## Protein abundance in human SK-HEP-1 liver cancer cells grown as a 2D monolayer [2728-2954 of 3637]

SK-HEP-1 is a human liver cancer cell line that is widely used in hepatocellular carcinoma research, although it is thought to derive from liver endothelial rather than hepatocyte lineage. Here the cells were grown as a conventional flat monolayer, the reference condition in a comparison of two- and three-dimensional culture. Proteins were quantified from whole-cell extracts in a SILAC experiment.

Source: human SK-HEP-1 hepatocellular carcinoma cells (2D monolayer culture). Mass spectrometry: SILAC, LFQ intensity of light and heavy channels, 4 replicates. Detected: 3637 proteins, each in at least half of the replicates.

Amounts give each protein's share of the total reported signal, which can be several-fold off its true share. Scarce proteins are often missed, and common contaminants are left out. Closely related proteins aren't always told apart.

| gene name | protein name | amount (ppm) | found in |
| --- | --- | --- | --- |
| ELMO2 | Engulfment and cell motility protein 2 | 34 | 3/4 |
| MRPL17 | Large ribosomal subunit protein bL17m | 34 | 2/4 |
| SAMD9 | Sterile alpha motif domain-containing protein 9 | 34 | 4/4 |
| PDK1 | [Pyruvate dehydrogenase (acetyl-transferring)] kinase isozyme 1, mitochondrial | 34 | 3/4 |
| TFB2M | Dimethyladenosine transferase 2, mitochondrial | 34 | 3/4 |
| EARS2 | Nondiscriminating glutamyl-tRNA synthetase EARS2, mitochondrial | 34 | 2/4 |
| GTPBP10 | GTP-binding protein 10 | 34 | 3/4 |
| PRPF38A | Pre-mRNA-splicing factor 38A | 34 | 4/4 |
| SH3GLB2 | Endophilin-B2 | 34 | 4/4 |
| ARAF | Serine/threonine-protein kinase A-Raf | 34 | 3/4 |
| TOM1L1 | TOM1-like protein 1 | 34 | 3/4 |
| SLC12A9 | Solute carrier family 12 member 9 | 34 | 3/4 |
| QRICH1 | Transcriptional regulator QRICH1 | 34 | 3/4 |
| GALNT7 | N-acetylgalactosaminyltransferase 7 | 34 | 4/4 |
| SNF8 | Vacuolar-sorting protein SNF8 | 34 | 3/4 |
| EPS8 | Epidermal growth factor receptor kinase substrate 8 | 34 | 4/4 |
| IRF3 | Interferon regulatory factor 3 | 34 | 3/4 |
| KIF2A | Kinesin-like protein KIF2A | 34 | 4/4 |
| ARHGAP17 | Rho GTPase-activating protein 17 | 34 | 4/4 |
| OGA | Protein O-GlcNAcase | 34 | 4/4 |
| SMARCA4 | SWI/SNF-related matrix-associated actin-dependent regulator of chromatin subfamily A member 4 | 34 | 3/4 |
| EXOC8 | Exocyst complex component 8 | 34 | 3/4 |
| CCDC86 | Coiled-coil domain-containing protein 86 | 33 | 3/4 |
| ZNF185 | Zinc finger protein 185 | 33 | 4/4 |
| UQCC2 | Ubiquinol-cytochrome c reductase complex assembly factor 2 | 33 | 2/4 |
| TTC27 | Tetratricopeptide repeat protein 27 | 33 | 3/4 |
| RNASEH2B | Ribonuclease H2 subunit B | 33 | 3/4 |
| IFI35 | Interferon-induced 35 kDa protein | 33 | 2/4 |
| TMEM126A | Transmembrane protein 126A | 33 | 2/4 |
| PPM1F | Protein phosphatase 1F | 33 | 4/4 |
| CPD | Carboxypeptidase D | 33 | 4/4 |
| DHX29 | ATP-dependent RNA helicase DHX29 | 33 | 4/4 |
| GIT1 | ARF GTPase-activating protein GIT1 | 33 | 2/4 |
| ERI3 | ERI1 exoribonuclease 3 | 33 | 3/4 |
| HARS2 | Histidine--tRNA ligase, mitochondrial | 33 | 4/4 |
| NBN | Nibrin | 33 | 4/4 |
| UBXN7 | UBX domain-containing protein 7 | 33 | 4/4 |
| TCF25 | Ribosome quality control complex subunit TCF25 | 33 | 3/4 |
| BRCC3 | Lys-63-specific deubiquitinase BRCC36 | 33 | 4/4 |
| PATL1 | Protein PAT1 homolog 1 | 33 | 4/4 |
| PURA | Transcriptional activator protein Pur-alpha | 33 | 2/4 |
| MMUT | Methylmalonyl-CoA mutase, mitochondrial | 33 | 4/4 |
| PKN1 | Serine/threonine-protein kinase N1 | 33 | 4/4 |
| UBQLN4 | Ubiquilin-4 | 32 | 3/4 |
| APPL2 | DCC-interacting protein 13-beta | 32 | 3/4 |
| CHD3 | Chromodomain-helicase-DNA-binding protein 3 | 32 | 3/4 |
| LRRC20 | Leucine-rich repeat-containing protein 20 | 32 | 3/4 |
| TRMT61A | tRNA (adenine(58)-N(1))-methyltransferase catalytic subunit TRMT61A | 32 | 3/4 |
| ARID1A | AT-rich interactive domain-containing protein 1A | 32 | 4/4 |
| GAMT | Guanidinoacetate N-methyltransferase | 32 | 2/4 |
| STXBP3 | Syntaxin-binding protein 3 | 32 | 4/4 |
| CHID1 | Chitinase domain-containing protein 1 | 32 | 4/4 |
| OGT | UDP-N-acetylglucosamine--peptide N-acetylglucosaminyltransferase 110 kDa subunit | 32 | 4/4 |
| RBM42 | RNA-binding protein 42 | 32 | 3/4 |
| DAGLB | Diacylglycerol lipase-beta | 32 | 4/4 |
| QTRT2 | Queuine tRNA-ribosyltransferase accessory subunit 2 | 32 | 3/4 |
| UTP25 | U3 small nucleolar RNA-associated protein 25 homolog | 32 | 4/4 |
| CDK5RAP3 | CDK5 regulatory subunit-associated protein 3 | 32 | 4/4 |
| RBM34 | RNA-binding protein 34 | 32 | 3/4 |
| PPP1R11 | E3 ubiquitin-protein ligase PPP1R11 | 32 | 3/4 |
| NOTCH2 | Neurogenic locus notch homolog protein 2 | 31 | 4/4 |
| EPS15 | Epidermal growth factor receptor substrate 15 | 31 | 4/4 |
| ACADSB | Short/branched chain specific acyl-CoA dehydrogenase, mitochondrial | 31 | 3/4 |
| CPSF2 | Cleavage and polyadenylation specificity factor subunit 2 | 31 | 4/4 |
| RAP1A | Ras-related protein Rap-1A | 31 | 3/4 |
| GRIPAP1 | GRIP1-associated protein 1 | 31 | 3/4 |
| COL6A2 | Collagen alpha-2(VI) chain | 31 | 3/4 |
| RNASET2 | Ribonuclease T2 | 31 | 3/4 |
| POLD1 | DNA polymerase delta catalytic subunit | 31 | 3/4 |
| EMC3 | ER membrane protein complex subunit 3 | 31 | 4/4 |
| THOC7 | THO complex subunit 7 | 31 | 2/4 |
| EXOSC9 | Exosome complex component RRP45 | 31 | 2/4 |
| BPHL | Serine hydrolase BPHL | 31 | 3/4 |
| VARS2 | Valine--tRNA ligase, mitochondrial | 31 | 3/4 |
| PEF1 | Peflin | 31 | 3/4 |
| RABGGTB | Geranylgeranyl transferase type-2 subunit beta | 31 | 3/4 |
| NUP37 | Nucleoporin Nup37 | 31 | 4/4 |
| IFT25 | Intraflagellar transport protein 25 homolog | 31 | 2/4 |
| CDC42BPA | Serine/threonine-protein kinase MRCK alpha | 31 | 2/4 |
| FAM114A2 | Protein FAM114A2 | 31 | 4/4 |
| SLC29A1 | Equilibrative nucleoside transporter 1 | 31 | 3/4 |
| BCKDK | Branched-chain alpha-ketoacid dehydrogenase kinase | 31 | 3/4 |
| NMI | N-myc-interactor | 31 | 3/4 |
| CTPS2 | CTP synthase 2 | 30 | 3/4 |
| NME3 | Nucleoside diphosphate kinase 3 | 30 | 4/4 |
| SCRN2 | Secernin-2 | 30 | 3/4 |
| FIBP | Acidic fibroblast growth factor intracellular-binding protein | 30 | 3/4 |
| UACA | Uveal autoantigen with coiled-coil domains and ankyrin repeats | 30 | 3/4 |
| RDH14 | Retinol dehydrogenase 14 | 30 | 3/4 |
| UBL4A | Ubiquitin-like protein 4A | 30 | 4/4 |
| LIMCH1 | LIM and calponin homology domains-containing protein 1 | 30 | 4/4 |
| MCU | Calcium uniporter protein, mitochondrial | 30 | 2/4 |
| UBE2L6 | Ubiquitin/ISG15-conjugating enzyme E2 L6 | 30 | 3/4 |
| HSPA4L | Heat shock 70 kDa protein 4L | 30 | 4/4 |
| ABCB7 | Iron-sulfur clusters transporter ABCB7, mitochondrial | 30 | 2/4 |
| PXDN | Peroxidasin homolog | 30 | 4/4 |
| FADS1 | Acyl-CoA (8-3)-desaturase | 30 | 2/4 |
| ANAPC7 | Anaphase-promoting complex subunit 7 | 30 | 3/4 |
| SGSH | N-sulphoglucosamine sulphohydrolase | 30 | 3/4 |
| CNRIP1 | CB1 cannabinoid receptor-interacting protein 1 | 30 | 3/4 |
| ELP3 | Elongator complex protein 3 | 30 | 4/4 |
| TSPAN6 | Tetraspanin-6 | 30 | 3/4 |
| SPATA20 | Spermatogenesis-associated protein 20 | 30 | 4/4 |
| TAMM41 | Phosphatidate cytidylyltransferase, mitochondrial | 30 | 2/4 |
| EXOC7 | Exocyst complex component 7 | 30 | 4/4 |
| CC2D1A | Coiled-coil and C2 domain-containing protein 1A | 29 | 4/4 |
| IST1 | IST1 homolog | 29 | 3/4 |
| LEO1 | RNA polymerase-associated protein LEO1 | 29 | 4/4 |
| UBE4B | Ubiquitin conjugation factor E4 B | 29 | 3/4 |
| FDX1 | Adrenodoxin, mitochondrial | 29 | 3/4 |
| TXNIP | Thioredoxin-interacting protein | 29 | 4/4 |
| MYO9B | Unconventional myosin-IXb | 29 | 3/4 |
| DIS3L2 | DIS3-like exonuclease 2 | 29 | 3/4 |
| PTP4A2 | Protein tyrosine phosphatase type IVA 2 | 29 | 2/4 |
| CDK12 | Cyclin-dependent kinase 12 | 29 | 4/4 |
| SLC44A1 | Choline transporter-like protein 1 | 29 | 2/4 |
| PEX19 | Peroxisomal biogenesis factor 19 | 29 | 4/4 |
| TP53RK | EKC/KEOPS complex subunit TP53RK | 29 | 3/4 |
| LSM1 | U6 snRNA-associated Sm-like protein LSm1 | 29 | 3/4 |
| MYH10 | Myosin-10 | 29 | 4/4 |
| ELOA | Elongin-A | 29 | 3/4 |
| RNMT | mRNA cap guanine-N(7) methyltransferase | 29 | 3/4 |
| SCO2 | Protein SCO2 homolog, mitochondrial | 29 | 4/4 |
| SMARCA2 | SWI/SNF-related matrix-associated actin-dependent regulator of chromatin subfamily A member 2 | 29 | 3/4 |
| TARS2 | Threonine--tRNA ligase, mitochondrial | 29 | 4/4 |
| AHCTF1 | Protein ELYS | 29 | 3/4 |
| KRI1 | Protein KRI1 homolog | 29 | 3/4 |
| STX8 | Syntaxin-8 | 28 | 2/4 |
| ATP6V0A1 | V-type proton ATPase 116 kDa subunit a 1 | 28 | 4/4 |
| SNX4 | Sorting nexin-4 | 28 | 3/4 |
| AAK1 | AP2-associated protein kinase 1 | 28 | 3/4 |
| SEC24D | Protein transport protein Sec24D | 28 | 4/4 |
| RARS2 | Probable arginine--tRNA ligase, mitochondrial | 28 | 2/4 |
| CCDC25 | Coiled-coil domain-containing protein 25 | 28 | 3/4 |
| SMG8 | Nonsense-mediated mRNA decay factor SMG8 | 28 | 4/4 |
| CTNNB1 | Catenin beta-1 | 28 | 4/4 |
| MRPL2 | Large ribosomal subunit protein uL2m | 28 | 2/4 |
| ARMC9 | LisH domain-containing protein ARMC9 | 28 | 3/4 |
| CDC27 | Cell division cycle protein 27 homolog | 28 | 4/4 |
| CASP6 | Caspase-6 | 28 | 4/4 |
| KCTD12 | BTB/POZ domain-containing protein KCTD12 | 28 | 3/4 |
| TKFC | Triokinase/FMN cyclase | 28 | 4/4 |
| EIF2D | Eukaryotic translation initiation factor 2D | 28 | 3/4 |
| SMCHD1 | Structural maintenance of chromosomes flexible hinge domain-containing protein 1 | 28 | 4/4 |
| VIRMA | Protein virilizer homolog | 28 | 2/4 |
| GOLT1B | Vesicle transport protein GOT1B | 28 | 2/4 |
| ZNF638 | Zinc finger protein 638 | 28 | 4/4 |
| HMBS | Porphobilinogen deaminase | 27 | 2/4 |
| RPRD1A | Regulation of nuclear pre-mRNA domain-containing protein 1A | 27 | 3/4 |
| PPP4R1 | Serine/threonine-protein phosphatase 4 regulatory subunit 1 | 27 | 4/4 |
| ASH2L | Set1/Ash2 histone methyltransferase complex subunit ASH2 | 27 | 3/4 |
| CNOT7 | CCR4-NOT transcription complex subunit 7 | 27 | 2/4 |
| SNX27 | Sorting nexin-27 | 27 | 3/4 |
| WASHC3 | WASH complex subunit 3 | 27 | 3/4 |
| JUP | Junction plakoglobin | 27 | 4/4 |
| TSPAN14 | Tetraspanin-14 | 27 | 4/4 |
| EXOC1 | Exocyst complex component 1 | 27 | 3/4 |
| NAA20 | N-alpha-acetyltransferase 20 | 27 | 3/4 |
| MRPL40 | Large ribosomal subunit protein mL40 | 26 | 2/4 |
| ACOX1 | Peroxisomal acyl-coenzyme A oxidase 1 | 26 | 4/4 |
| MEPCE | 7SK snRNA methylphosphate capping enzyme | 26 | 3/4 |
| PDPR | Pyruvate dehydrogenase phosphatase regulatory subunit, mitochondrial | 26 | 4/4 |
| SMPD4 | Sphingomyelin phosphodiesterase 4 | 26 | 3/4 |
| XPNPEP3 | Xaa-Pro aminopeptidase 3 | 26 | 3/4 |
| TIA1 | Cytotoxic granule associated RNA binding protein TIA1 | 26 | 3/4 |
| GNL2 | Nucleolar GTP-binding protein 2 | 26 | 2/4 |
| TM9SF4 | Transmembrane 9 superfamily member 4 | 26 | 4/4 |
| CLIP1 | CAP-Gly domain-containing linker protein 1 | 26 | 4/4 |
| VPS11 | Vacuolar protein sorting-associated protein 11 homolog | 26 | 3/4 |
| LPCAT2 | Lysophosphatidylcholine acyltransferase 2 | 26 | 4/4 |
| DIMT1 | Dimethyladenosine transferase | 26 | 2/4 |
| TFCP2 | Alpha-globin transcription factor CP2 | 26 | 2/4 |
| MGME1 | Mitochondrial genome maintenance exonuclease 1 | 26 | 3/4 |
| UGCG | Ceramide glucosyltransferase | 26 | 2/4 |
| TRIM47 | E3 ubiquitin-protein ligase TRIM47 | 26 | 4/4 |
| NBAS | NBAS subunit of NRZ tethering complex | 25 | 4/4 |
| WNK1 | Serine/threonine-protein kinase WNK1 | 25 | 4/4 |
| MCRIP1 | Mapk-regulated corepressor-interacting protein 1 | 25 | 3/4 |
| PCCB | Propionyl-CoA carboxylase beta chain, mitochondrial | 25 | 4/4 |
| OSTF1 | Osteoclast-stimulating factor 1 | 25 | 2/4 |
| MRPL43 | Large ribosomal subunit protein mL43 | 25 | 2/4 |
| CBX5 | Chromobox protein homolog 5 | 25 | 3/4 |
| CENPV | Centromere protein V | 25 | 3/4 |
| PRKCD | Protein kinase C delta type | 25 | 4/4 |
| FRMD6 | FERM domain-containing protein 6 | 25 | 4/4 |
| OPHN1 | Oligophrenin-1 | 25 | 3/4 |
| RBM19 | Probable RNA-binding protein 19 | 25 | 3/4 |
| FAM91A1 | Protein FAM91A1 | 25 | 2/4 |
| DCXR | L-xylulose reductase | 25 | 4/4 |
| HOMER3 | Homer protein homolog 3 | 25 | 3/4 |
| KIFBP | KIF-binding protein | 25 | 3/4 |
| CPT1A | Carnitine O-palmitoyltransferase 1, liver isoform | 25 | 3/4 |
| EPG5 | Ectopic P granules protein 5 homolog | 25 | 4/4 |
| ARPC5L | Actin-related protein 2/3 complex subunit 5-like protein | 25 | 2/4 |
| TLN2 | Talin-2 | 25 | 4/4 |
| GCA | Grancalcin | 25 | 3/4 |
| SAAL1 | Protein SAAL1 | 25 | 2/4 |
| TTC19 | Tetratricopeptide repeat protein 19, mitochondrial | 25 | 2/4 |
| GLT8D1 | Glycosyltransferase 8 domain-containing protein 1 | 25 | 2/4 |
| MSI2 | RNA-binding protein Musashi homolog 2 | 25 | 3/4 |
| ZC3H4 | Zinc finger CCCH domain-containing protein 4 | 25 | 3/4 |
| KYNU | Kynureninase | 24 | 4/4 |
| CHD2 | Chromodomain-helicase-DNA-binding protein 2 | 24 | 3/4 |
| PPFIBP1 | Liprin-beta-1 | 24 | 3/4 |
| MAP3K20 | Mitogen-activated protein kinase kinase kinase 20 | 24 | 4/4 |
| RHOT2 | Mitochondrial Rho GTPase 2 | 24 | 2/4 |
| MTA1 | Metastasis-associated protein MTA1 | 24 | 2/4 |
| GFM2 | Ribosome-releasing factor 2, mitochondrial | 24 | 3/4 |
| TBL2 | Transducin beta-like protein 2 | 24 | 4/4 |
| PLD3 | 5'-3' exonuclease PLD3 | 24 | 2/4 |
| AQR | RNA helicase aquarius | 24 | 3/4 |
| FECH | Ferrochelatase, mitochondrial | 24 | 3/4 |
| EXOSC8 | Exosome complex component RRP43 | 24 | 2/4 |
| REEP6 | Receptor expression-enhancing protein 6 | 24 | 2/4 |
| MRPL35 | Large ribosomal subunit protein bL35m | 24 | 2/4 |
| MID1IP1 | Mid1-interacting protein 1 | 24 | 2/4 |
| QNG1 | Queuosine 5'-phosphate N-glycosylase/hydrolase | 24 | 4/4 |
| NQO2 | Ribosyldihydronicotinamide dehydrogenase [quinone] | 24 | 2/4 |
| GLYR1 | Cytokine-like nuclear factor N-PAC | 24 | 4/4 |
| AIFM2 | Ferroptosis suppressor protein 1 | 24 | 2/4 |
| ACYP1 | Acylphosphatase-1 | 24 | 3/4 |
| CHMP6 | Charged multivesicular body protein 6 | 24 | 2/4 |
| WDR70 | WD repeat-containing protein 70 | 23 | 3/4 |
| RNASEH2A | Ribonuclease H2 subunit A | 23 | 2/4 |
| GIGYF2 | GRB10-interacting GYF protein 2 | 23 | 3/4 |
| HPF1 | Histone PARylation factor 1 | 23 | 2/4 |
| WDR44 | WD repeat-containing protein 44 | 23 | 2/4 |